**phosphatidylcholine transfer protein, putative (Tb927.3.3030), Trypanosoma brucei**

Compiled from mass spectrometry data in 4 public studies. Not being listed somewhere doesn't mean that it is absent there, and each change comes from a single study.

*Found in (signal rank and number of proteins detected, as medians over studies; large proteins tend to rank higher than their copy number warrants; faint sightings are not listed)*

• bloodstream form; rank 1200 of 3900 (1 study)
• cultured cells; rank 1600 of 3900 (2 studies, 1100 to 2100)

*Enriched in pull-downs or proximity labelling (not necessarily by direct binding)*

• streptavidin pull-downs from soluble fraction of Trypanosoma brucei procyclic cells; Y14-TurboID pull-down vs parental control: quantified only in Y14 (n=2)